## LPC 18:0 (entries 1 to 214 of 429)

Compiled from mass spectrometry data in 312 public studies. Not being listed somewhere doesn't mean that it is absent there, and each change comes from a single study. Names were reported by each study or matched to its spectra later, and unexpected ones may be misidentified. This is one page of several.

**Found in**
- blood plasma (Homo sapiens) [49 studies]
- blood serum (Homo sapiens) [20 studies]
- liver (Mus musculus) [18 studies]
- blood plasma (Mus musculus) [17 studies]
- blood serum (Mus musculus) [13 studies]
- feces (Homo sapiens) [7 studies]
- heart (Mus musculus) [6 studies]
- cecal contents (Mus musculus) [6 studies]
- blood plasma (Rattus norvegicus) [6 studies]
- brain (Mus musculus) [5 studies]
- feces (Mus musculus) [4 studies]
- bone marrow-derived macrophages (Mus musculus) [4 studies]
- lung (Mus musculus) [4 studies]
- cerebral cortex (Mus musculus) [4 studies]
- liver (Rattus norvegicus) [4 studies]
- subcutaneous adipose tissue (Homo sapiens) [3 studies]
- liver (Homo sapiens) [3 studies]
- kidney (Mus musculus) [3 studies]
- skeletal muscle (Mus musculus) [3 studies]
- retina (Mus musculus) [3 studies]
- sciatic nerve (Mus musculus) [3 studies]
- blood serum (Rattus norvegicus) [3 studies]
- feces (microbial community with Homo sapiens) [3 studies]
- blood serum (Canis lupus familiaris) [2 studies]
- head (Drosophila melanogaster) [2 studies]
- breast cancer cell lines (Homo sapiens) [2 studies]
- kidney cancer cell lines (Homo sapiens) [2 studies]
- liver cancer cell lines (Homo sapiens) [2 studies]
- prostate cancer cell lines (Homo sapiens) [2 studies]
- stomach cancer cell lines (Homo sapiens) [2 studies]
- thyroid cancer cells (Homo sapiens) [2 studies]
- urinary tract cancer cells (Homo sapiens) [2 studies]
- HEK293 cells (Homo sapiens) [2 studies]
- visceral adipose tissue (Homo sapiens) [2 studies]
- AML cell lines (Homo sapiens) [2 studies]
- urine (Homo sapiens) [2 studies]
- Huh-7 Lok cells (Homo sapiens) [2 studies]
- prostate (Homo sapiens) [2 studies]
- breast milk (Homo sapiens) [2 studies]
- cerebrospinal fluid (Homo sapiens) [2 studies]
- umbilical cord blood plasma (Homo sapiens) [2 studies]
- blood (Homo sapiens) [2 studies]
- left ventricle (Homo sapiens) [2 studies]
- MIA PaCa-2 cells (Homo sapiens) [2 studies]
- Hep3B cells (Homo sapiens) [2 studies]
- ear skin (Mus musculus) [2 studies]
- peritoneal macrophages (Mus musculus) [2 studies]
- cecum (Mus musculus) [2 studies]
- small intestine contents (Mus musculus) [2 studies]
- basal ganglia (Mus musculus) [2 studies]
- cerebellum (Mus musculus) [2 studies]
- hippocampus (Mus musculus) [2 studies]
- hypothalamus (Mus musculus) [2 studies]
- medulla (Mus musculus) [2 studies]
- midbrain (Mus musculus) [2 studies]
- olfactory bulb (Mus musculus) [2 studies]
- pons (Mus musculus) [2 studies]
- thalamus (Mus musculus) [2 studies]
- lung airways (Mus musculus) [2 studies]
- spinal cord (Mus musculus) [2 studies]
- CD8+ T cells (Mus musculus) [2 studies]
- cerebrum (Mus musculus) [2 studies]
- right ventricle (Ovis aries) [2 studies]
- hippocampus (Rattus norvegicus) [2 studies]
- hypothalamus (Rattus norvegicus) [2 studies]
- colon (Rattus norvegicus) [2 studies]
- right ventricle (Rattus norvegicus) [2 studies]
- cultured cells (Trypanosoma brucei brucei) [2 studies]
- eggs (Aedes albopictus) [1 study]
- bulb (Allium sativum) [1 study]
- shoot (Arabidopsis thaliana) [1 study]
- leaf (Arabidopsis thaliana) [1 study]
- root (Arabidopsis thaliana) [1 study]
- blood plasma (Bos taurus) [1 study]
- uterine flush (Bos taurus) [1 study]
- follicular fluid (Bos taurus) [1 study]
- blood serum (Bos taurus) [1 study]
- skeletal muscle (Bos taurus) [1 study]
- duodenum (Canis lupus familiaris) [1 study]
- ileum (Canis lupus familiaris) [1 study]
- colon (Canis lupus familiaris) [1 study]
- blood plasma (Canis lupus familiaris) [1 study]
- MDCK cells (Canis lupus familiaris) [1 study]
- 17CM98 cells (Canis lupus familiaris) [1 study]
- Abram cells (Canis lupus familiaris) [1 study]
- Angus cells (Canis lupus familiaris) [1 study]
- Bliley cells (Canis lupus familiaris) [1 study]
- C2 cells (Canis lupus familiaris) [1 study]
- CML10C2 cells (Canis lupus familiaris) [1 study]
- CML6M cells (Canis lupus familiaris) [1 study]
- CMT12 cells (Canis lupus familiaris) [1 study]
- CMT27 cells (Canis lupus familiaris) [1 study]
- CTAC cells (Canis lupus familiaris) [1 study]
- Cindy-HSA cells (Canis lupus familiaris) [1 study]
- D17 cells (Canis lupus familiaris) [1 study]
- DH82 cells (Canis lupus familiaris) [1 study]
- Den-HSA cells (Canis lupus familiaris) [1 study]
- Gracie cells (Canis lupus familiaris) [1 study]
- HMPOS cells (Canis lupus familiaris) [1 study]
- Jones cells (Canis lupus familiaris) [1 study]
- Kinsey cells (Canis lupus familiaris) [1 study]
- McKinley cells (Canis lupus familiaris) [1 study]
- Moresco cells (Canis lupus familiaris) [1 study]
- OS24 cells (Canis lupus familiaris) [1 study]
- OSA8 cells (Canis lupus familiaris) [1 study]
- PARKS cells (Canis lupus familiaris) [1 study]
- SB cells (Canis lupus familiaris) [1 study]
- STSA-1 cells (Canis lupus familiaris) [1 study]
- Tyler1 cells (Canis lupus familiaris) [1 study]
- Tyler2 cells (Canis lupus familiaris) [1 study]
- Yamane cells (Canis lupus familiaris) [1 study]
- mother bulb (Corydalis yanhusuo) [1 study]
- son bulb (Corydalis yanhusuo) [1 study]
- skeletal muscle (Danio rerio) [1 study]
- larva (Danio rerio) [1 study]
- fruit (Eriobotrya japonica) [1 study]
- fruit (Fragaria x ananassa) [1 study]
- whole body (Haemonchus contortus) [1 study]
- autonomic ganglia cancer cell lines (Homo sapiens) [1 study]
- biliary tract cancer cell lines (Homo sapiens) [1 study]
- bone cancer cell lines (Homo sapiens) [1 study]
- central nervous system cancer cell lines (Homo sapiens) [1 study]
- endometrium cancer cell lines (Homo sapiens) [1 study]
- haematopoietic and lymphoid cancer cell lines (Homo sapiens) [1 study]
- large intestine cancer cell lines (Homo sapiens) [1 study]
- lung cancer cell lines (Homo sapiens) [1 study]
- esophagus cancer cell lines (Homo sapiens) [1 study]
- ovary cancer cell lines (Homo sapiens) [1 study]
- pancreas cancer cell lines (Homo sapiens) [1 study]
- pleura cancer cell lines (Homo sapiens) [1 study]
- salivary gland cancer cell lines (Homo sapiens) [1 study]
- skin cancer cell lines (Homo sapiens) [1 study]
- soft tissue cancer cell lines (Homo sapiens) [1 study]
- upper aerodigestive tract cancer cell lines (Homo sapiens) [1 study]
- MDA-MB-468 cells (Homo sapiens) [1 study]
- SKOV3IP1 cells (Homo sapiens) [1 study]
- scalp (Homo sapiens) [1 study]
- bronchoalveolar lavage fluid (Homo sapiens) [1 study]
- dried blood spots (Homo sapiens) [1 study]
- Huh7 cells (Homo sapiens) [1 study]
- GSC 8-11 cells (Homo sapiens) [1 study]
- pancreatic cyst fluid (Homo sapiens) [1 study]
- skeletal muscle (Homo sapiens) [1 study]
- muscle (Homo sapiens) [1 study]
- B-cell ALL cell lines (Homo sapiens) [1 study]
- B-cell lymphoma cell lines (Homo sapiens) [1 study]
- CML cell lines (Homo sapiens) [1 study]
- Ewing sarcoma cell lines (Homo sapiens) [1 study]
- T-cell ALL cell lines (Homo sapiens) [1 study]
- T-cell lymphoma cell lines (Homo sapiens) [1 study]
- bile duct cancer cell lines (Homo sapiens) [1 study]
- chondrosarcoma cell lines (Homo sapiens) [1 study]
- colorectal cancer cell lines (Homo sapiens) [1 study]
- endometrial cancer cell lines (Homo sapiens) [1 study]
- esophageal cancer cell lines (Homo sapiens) [1 study]
- giant cell tumor cells (Homo sapiens) [1 study]
- glioma cells (Homo sapiens) [1 study]
- other leukemia cell lines (Homo sapiens) [1 study]
- NSCLC cell lines (Homo sapiens) [1 study]
- small cell lung cancer cells (Homo sapiens) [1 study]
- Burkitt lymphoma cell lines (Homo sapiens) [1 study]
- diffuse large B-cell lymphoma cell lines (Homo sapiens) [1 study]
- Hodgkin lymphoma cell lines (Homo sapiens) [1 study]
- medulloblastoma cell lines (Homo sapiens) [1 study]
- melanoma cell lines (Homo sapiens) [1 study]
- mesothelioma cell lines (Homo sapiens) [1 study]
- multiple myeloma cells (Homo sapiens) [1 study]
- neuroblastoma cell lines (Homo sapiens) [1 study]
- osteosarcoma cell lines (Homo sapiens) [1 study]
- ovarian cancer cell lines (Homo sapiens) [1 study]
- pancreatic cancer cell lines (Homo sapiens) [1 study]
- soft tissue sarcoma cells (Homo sapiens) [1 study]
- upper aerodigestive cancer cells (Homo sapiens) [1 study]
- K562 cells (Homo sapiens) [1 study]
- iPSC-derived cardiomyocytes (Homo sapiens) [1 study]
- tongue (Homo sapiens) [1 study]
- dedifferentiated liposarcoma cells (Homo sapiens) [1 study]
- CD4+ T cells (Homo sapiens) [1 study]
- jejunum lumen (Homo sapiens) [1 study]
- melanoma xenograft tumor (Homo sapiens with Mus musculus) [1 study]
- esophagus (Homo sapiens) [1 study]
- 22Rv1 cells (Homo sapiens) [1 study]
- induced pluripotent stem cells (Homo sapiens) [1 study]
- pluripotent stem cells (Homo sapiens) [1 study]
- definitive endoderm (Homo sapiens) [1 study]
- anterior foregut endoderm (Homo sapiens) [1 study]
- lung progenitor cells (Homo sapiens) [1 study]
- hepatocytes (Homo sapiens) [1 study]
- cord blood plasma (Homo sapiens) [1 study]
- HOG cells (Homo sapiens) [1 study]
- bone (Homo sapiens) [1 study]
- saliva (Homo sapiens) [1 study]
- adipose stem cells (Homo sapiens) [1 study]
- intestinal lumen (Homo sapiens) [1 study]
- stool (Homo sapiens) [1 study]
- HEK293T cells (Homo sapiens) [1 study]
- superior frontal grey matter (Homo sapiens) [1 study]
- superior frontal white matter (Homo sapiens) [1 study]
- superior parietal grey matter (Homo sapiens) [1 study]
- superior parietal white matter (Homo sapiens) [1 study]
- thyroid (Homo sapiens) [1 study]
- fallopian tube epithelial cells (Homo sapiens) [1 study]
- ovarian cancer cells (Homo sapiens) [1 study]
- A375 cells (Homo sapiens) [1 study]
- hippocampus (Homo sapiens) [1 study]
- HCT116 spheroids (Homo sapiens) [1 study]
- HT-29 spheroids (Homo sapiens) [1 study]
- red blood cells (Homo sapiens) [1 study]
- MDA-MB-231 cells (Homo sapiens) [1 study]
- aortic valve (Homo sapiens) [1 study]
- U2OS cells (Homo sapiens) [1 study]
- MCF-7 cells (Homo sapiens) [1 study]
- T-47D cells (Homo sapiens) [1 study]
- A549 cells (Homo sapiens) [1 study]